Title: ERI1 (3'-5' exoribonuclease 1), Homo sapiens (entries 1 to 214 of 428)

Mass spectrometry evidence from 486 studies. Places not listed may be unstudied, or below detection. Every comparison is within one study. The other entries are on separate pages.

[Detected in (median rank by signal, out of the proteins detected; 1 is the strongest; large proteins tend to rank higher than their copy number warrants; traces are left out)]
• IMR-90 cells; #1500 of 7500 (1 study)
• lymphoma cell lines; #1700 of 9100 (1 study)
• LPS141 cells; #1600 of 6600 (1 study)
• 1321N1 cells; #2000 of 11000 (1 study)
• DU145 cells; #1600 of 6200 (2 studies, 700 to 2400)
• H460 cells; #1700 of 6500 (1 study)
• BT-549 cells; #1800 of 7000 (3 studies, 1800 to 4000)
• OPM-2 cells; #2000 of 8100 (1 study)
• HCT-15 cells; #1700 of 5400 (1 study)
• activated CD4+ T cells; #1400 of 3400 (1 study)
• H1792 cells; #1300 of 2900 (1 study)
• U1 cells (Homo sapiens with Human immunodeficiency virus 1); #2000 of 6400 (1 study)
• glioblastoma cells; #2100 of 7200 (3 studies, 1900 to 5500)
• A549 cells (Homo sapiens with Influenza A virus); #2300 of 8600 (3 studies, 1600 to 3000)
• HD-MB03 cells; #1700 of 4300 (2 studies, 630 to 2700)
• IGROV1 cells; #1800 of 5200 (1 study)
• colon cancer cells; #2000 of 6100 (1 study)
• KM12L4a cells; #2000 of 5600 (1 study)
• MOLT-4 cells; #2000 of 5600 (2 studies, 1900 to 2000)
• LP-1 cells; #2400 of 8100 (1 study)
• OCI-AML2 cells; #1900 of 5200 (2 studies, 680 to 3200)
• ES-2 cells; #1900 of 4800 (1 study)
• HCT116 cells; #2100 of 6000 (24 studies, middle half 1800 to 2300)
• hematopoietic stem cells; #1600 of 3500 (1 study)
• Jurkat cells; #2300 of 6700 (12 studies, middle half 2100 to 2600)
• T cells; #2000 of 5100 (3 studies, 2000 to 2500)
• T-ALL cells; #2500 of 7500 (1 study)
• ovarian clear cell carcinoma cells; #2300 of 6100 (1 study)
• GSC456 glioblastoma stem cells; #2400 of 7000 (1 study)
• U937 cells; #2200 of 5800 (5 studies, 1700 to 3400)
• HT-1080 cells; #2700 of 8200 (3 studies, 2500 to 3700)
• KM12SM cells; #2500 of 6700 (1 study)
• DLD-1 cells; #2100 of 4600 (7 studies, 1600 to 3200)
• SW620 cells; #2500 of 6700 (4 studies, 1500 to 4200)
• LS180 cells; #3200 of 11000 (1 study)
• EA.hy926 cells; #2800 of 7900 (2 studies, 2100 to 3400)
• JHOC-5 cells; #2600 of 6900 (2 studies, 1700 to 3400)
• SW1990 cells; #2600 of 7000 (1 study)
• K562 cells; #2500 of 6200 (19 studies, middle half 2300 to 2900)
• LM2 cells; #2700 of 7400 (1 study)
• MFM223 and MDA-MB-231 cells; #2700 of 6900 (1 study)
• Mast97 cells; #3000 of 8700 (1 study)
• NALM-6 cells; #2900 of 8100 (1 study)
• glioma stem cells; #3000 of 8500 (2 studies, 2800 to 3200)
• SK-MEL-147 cells; #2900 of 8000 (1 study)
• MV4-11 cells; #2600 of 6300 (6 studies, 1300 to 4200)
• AML cells; #2500 of 5700 (2 studies, 2300 to 2700)
• trophoblast stem cells; #2400 of 5200 (2 studies, 2300 to 2400)
• HEL cells; #2400 of 5500 (1 study)
• RKO cells; #2700 of 6500 (6 studies, 1600 to 4300)
• SK-OV-3 cells; #2200 of 4400 (2 studies, 2100 to 2300)
• OV81.2 cells; #2800 of 7200 (1 study)
• NCI-H1975 cells; #3000 of 7900 (1 study)
• OCI cells; #1800 of 2900 (1 study)
• LS1034 cells; #3000 of 7900 (1 study)
• CD8+ T cell clones; #1800 of 2800 (1 study)
• NCI-H2030 cells; #2600 of 6200 (1 study)
• MEL202 R625G-DEG cells; #3000 of 7900 (1 study)
• MOLM-13 cells; #3000 of 7600 (2 studies, 2800 to 3100)
• UMRC-2 cells; #1700 of 2400 (1 study)
• Flp-In T-REx 293 cells; #3100 of 8300 (1 study)
• imBMEP-A cells; #2100 of 3500 (1 study)
• A549 cells (Homo sapiens with Simian adenovirus Y25 with Severe acute respiratory syndrome coronavirus 2); #2800 of 6400 (1 study)
• Huh7 cells; #3000 of 7400 (7 studies, 1800 to 4400)
• KM12C cells; #2900 of 6800 (1 study)
• MAST109 cells; #3300 of 8700 (1 study)
• A431 cells; #3200 of 8000 (2 studies)
• leukemic stem/progenitor cells; #3200 of 7800 (1 study)
• OMM2.5 cells; #2100 of 3400 (1 study)
• UT-7 cells; #2800 of 5900 (1 study)
• RCC4 cells; #2900 of 6300 (1 study)
• KBM-7 cells; #3200 of 7500 (1 study)
• MDA-MB-468 cells; #3000 of 6700 (3 studies, 2800 to 3100)
• MM.1S cells; #2800 of 5900 (7 studies, 2600 to 3700)
• HEK293 Flp-In cells; #3300 of 8400 (1 study)
• mobilized peripheral blood CD34+ cells; #3300 of 8300 (1 study)
• SK-N-BE(2) cells; #3000 of 6600 (2 studies, 2900 to 3000)
• jejunal enteroids; #3000 of 6700 (1 study)
• embryoid bodies; #2500 of 4700 (1 study)
• trophectoderm-like cells; #3400 of 8600 (1 study)
• PEO1 cells; #2900 of 6300 (1 study)
• cancer cell lines; #3100 of 6900 (2 studies, 2300 to 3800)
• double-positive cells; #2800 of 5800 (1 study)
• mammary epithelial and breast cancer cell lines; #2400 of 4300 (1 study)
• OCI-AML3 cells; #2700 of 5200 (2 studies, 2200 to 3200)
• A549 cells; #3200 of 7200 (19 studies, middle half 2700 to 3700)
• MelJuSo cells; #3100 of 6700 (1 study)
• CaOV3 cells; #2700 of 5000 (1 study)
• PSN1 cells; #3600 of 8900 (1 study)
• JJN-3 cells; #3500 of 8400 (1 study)
• iPSC-derived midbrain progenitor cells; #3100 of 6700 (1 study)
• NCI-H23 cells; #3000 of 6100 (2 studies, 2500 to 3400)
• CD8+ CAR-T cells; #3000 of 6400 (1 study)
• OV231 cells; #3200 of 7200 (1 study)
• HLE-B3 cells; #2600 of 4600 (1 study)
• SK-N-BE(2) cells (Homo sapiens with Human alphaherpesvirus 3); #2900 of 5600 (1 study)
• MEG-01 cells; #3300 of 7300 (2 studies, 3000 to 3600)
• U2OS cells; #3200 of 6600 (13 studies, middle half 2700 to 3500)
• MDA-MB-231-LM2 cells; #2900 of 5600 (1 study)
• HPAF-II cells; #2700 of 4900 (1 study)
• A673 cells; #3000 of 5900 (2 studies, 2900 to 3100)
• KCNR cells; #3600 of 8700 (1 study)
• NCI-H1568 cells; #3300 of 7200 (1 study)
• Flp-In 293 cells; #3400 of 7700 (1 study)
• A375R cells; #3000 of 5600 (1 study)
• MIA PaCa-2 cells; #3100 of 6100 (8 studies, middle half 2300 to 3400)
• KG-1a cells; #3100 of 6000 (1 study)
• K029A cells; #3200 of 6600 (1 study)
• 143B cells; #2700 of 4500 (1 study)
• Hs 578T cells; #3000 of 5500 (1 study)
• SUM159PT cells; #3100 of 6000 (4 studies, 1800 to 4600)
• HAP1 cells; #3400 of 7100 (9 studies, middle half 3200 to 3900)
• neural stem cells; #3700 of 8400 (2 studies, 3600 to 3700)
• MDA-MB-231 cells; #3000 of 5800 (18 studies, middle half 2700 to 3500)
• LNCaP cells; #3500 of 7700 (2 studies, 2600 to 4400)
• BLM cells; #3500 of 7700 (1 study)
• SK-MEL-28 cells; #4200 of 11000 (1 study)
• testis; #3100 of 5700 (1 study)
• iPSC-derived astrocytes (Homo sapiens with JC polyomavirus); #3500 of 7600 (1 study)
• pluripotent stem cells; #3100 of 5600 (1 study)
• HT-29 cells; #3900 of 9100 (3 studies, 2700 to 4400)
• LS174T cells; #2800 of 4700 (2 studies, 2400 to 3200)
• LNCaP AI cells; #3400 of 6700 (1 study)
• Calu-3 cells (Homo sapiens with Severe acute respiratory syndrome coronavirus 2); #3500 of 7400 (4 studies, 2700 to 4000)
• HFFF-TERT fibroblasts (Homo sapiens with Vaccinia virus); #3400 of 6900 (2 studies, 3100 to 3700)
• A375 cells; #3300 of 6500 (8 studies, middle half 3100 to 3800)
• H1299 cells; #3600 of 7500 (2 studies, 3200 to 3900)
• SK-MEL-2 cells; #3300 of 6600 (1 study)
• A549-ACE2 cells (Homo sapiens with Severe acute respiratory syndrome coronavirus 2); #3300 of 6300 (1 study)
• OECM-1 cells; #3400 of 6700 (1 study)
• HL-60 cells; #3100 of 5500 (2 studies, 2700 to 3500)
• SK-N-SH cells (Homo sapiens with Severe acute respiratory syndrome coronavirus 2); #2800 of 4600 (1 study)
• HFFF-TERT fibroblasts; #3400 of 6900 (2 studies, 3100 to 3800)
• iPSC-derived neuronal cells; #3600 of 7600 (1 study)
• AsPC-1 cells; #3400 of 6700 (1 study)
• luminal progenitor cells; #3200 of 5800 (1 study)
• A549-hACE2 cells (Homo sapiens with Severe acute respiratory syndrome coronavirus 2); #3400 of 6700 (1 study)
• HEK293 cells; #3500 of 7200 (21 studies, middle half 2500 to 4700)
• A549-hACE2 cells; #3400 of 6700 (1 study)
• iPSC-derived astrocytes; #3500 of 6900 (2 studies, 3200 to 3800)
• NIH:OVCAR-3 cells; #3000 of 4900 (1 study)
• BT-20 cells; #3800 of 8100 (1 study)
• HBEC3-KT cells; #2900 of 4600 (1 study)
• naive pluripotent stem cells; #2800 of 4300 (1 study)
• Ramos cells; #3200 of 5500 (4 studies, 1500 to 4200)
• THP-1 cells; #3300 of 6100 (8 studies, middle half 3000 to 3600)
• neural progenitor cells; #3600 of 7300 (3 studies, 1900 to 3900)
• THP-1 cells (Homo sapiens with Semliki Forest virus); #3000 of 4900 (1 study)
• CD4+ T cells; #3700 of 7700 (2 studies, 3100 to 4300)
• OCI-AML5 cells; #3300 of 5900 (1 study)
• T-REx-293 cells; #3600 of 7100 (2 studies, 3500 to 3600)
• intestinal organoid monolayers (Homo sapiens with microbial community); #3400 of 6300 (1 study)
• neurons; #3200 of 5800 (1 study)
• PLB-985 cells; #3300 of 5900 (1 study)
• tumor pericytes; #3200 of 5600 (1 study)
• SIG-M5 cells; #3300 of 5800 (1 study)
• RC-K8 cells; #3800 of 7800 (1 study)
• SCC13 cells; #2900 of 4400 (1 study)
• pleura; #3200 of 5500 (1 study)
• MRC-5 cells; #3300 of 5900 (1 study)
• MRC-5 cells (Homo sapiens with Simian adenovirus Y25 with Severe acute respiratory syndrome coronavirus 2); #3400 of 5900 (1 study)
• Ewing sarcoma cells; #3700 of 7300 (1 study)
• NB4 cells; #3400 of 6000 (1 study)
• CD4+ CAR-T cells; #3100 of 5100 (1 study)
• Ishikawa cells; #3600 of 6800 (1 study)
• RS4;11 cells; #3400 of 5800 (1 study)
• KM12 cells; #3300 of 5500 (2 studies, 2800 to 3800)
• placenta barrier model; #3700 of 7000 (1 study)
• T24 cells; #3900 of 7700 (2 studies, 3400 to 4400)
• giant cell tumor of bone cells; #3700 of 7000 (1 study)
• MD55A3 cells; #3900 of 7700 (1 study)
• HEK293T cells; #3800 of 7300 (16 studies, middle half 3100 to 4600)
• pancreatic stellate cells; #2900 of 4200 (1 study)
• U251 cells; #3600 of 6600 (2 studies, 3500 to 3800)
• A-498 cells; #3800 of 7400 (1 study)
• stem cell-derived cerebral organoids; #3300 of 5600 (1 study)
• NCI-H929 cells; #4100 of 8500 (1 study)
• cancer-associated fibroblasts; #3700 of 6700 (2 studies, 3500 to 3800)
• GAMG cells; #3800 of 7000 (2 studies, 3300 to 4300)
• brain endothelial cells; #4200 of 8500 (1 study)
• HFFF2 cells (Homo sapiens with Human betaherpesvirus 5); #3800 of 6800 (1 study)
• A2780 cells; #3900 of 7300 (3 studies, 2100 to 4500)
• ME-1 cells; #3500 of 5800 (1 study)
• PL-21 cells; #3500 of 5700 (1 study)
• fibroblasts (Homo sapiens with human cytomegalovirus); #3700 of 6600 (1 study)
• brain organoids (Homo sapiens with Oropouche virus); #3300 of 5200 (1 study)
• SK-BR-3 cells; #3400 of 5700 (2 studies, 3200 to 3700)
• HaCaT cells (Homo sapiens with Human alphaherpesvirus 1); #3500 of 5800 (1 study)
• Calu-3 cells; #4000 of 7400 (2 studies, 3800 to 4100)
• mesangial cells; #3800 of 6800 (1 study)
• MCF7 and T47D cells; #4000 of 7400 (1 study)
• SKM-1 cells; #3600 of 6000 (1 study)
• iPSC-derived cardiomyocytes; #4300 of 8600 (2 studies, 3700 to 4900)
• EOL-1 cells; #3500 of 5900 (1 study)
• A549 cells (Homo sapiens with Influenza B virus); #3400 of 5300 (1 study)
• HMy2.C1R cells; #4100 of 7700 (1 study)
• OVCAR-8 cells; #3700 of 6300 (2 studies, 3600 to 3800)
• A549-ACE2 cells; #3600 of 6000 (2 studies, 3300 to 3900)
• hESC-derived organoids; #3900 of 7200 (1 study)
• fibroblasts; #4000 of 7300 (3 studies, 3600 to 4200)
• SH-SY5Y cells; #4000 of 7500 (11 studies, middle half 3200 to 4800)
• HUVEC; #4300 of 8500 (3 studies, 3300 to 5200)
• fibroblasts (Homo sapiens with Murine respirovirus); #4000 of 7300 (1 study)
• Kasumi-1 cells; #3400 of 5200 (2 studies, 3100 to 3600)
• induced pluripotent stem cells; #4100 of 7900 (10 studies, middle half 3500 to 4500)
• WM239A cells; #4000 of 7200 (1 study)
• hTERT RPE-1 cells; #4000 of 7100 (3 studies, 2700 to 4300)
• D283 Med cells; #4600 of 9600 (1 study)
• OE33 cells; #3500 of 5500 (1 study)
• Huh7 cells (Homo sapiens with MERS coronavirus); #3900 of 6900 (1 study)
• Huh7 cells (Homo sapiens with SARS coronavirus); #3800 of 6500 (1 study)
• H441 cells; #4200 of 7700 (2 studies, 3400 to 5000)
• SW480 cells; #4200 of 7900 (5 studies, 3200 to 4800)
• prostate cancer organoids; #4000 of 7100 (1 study)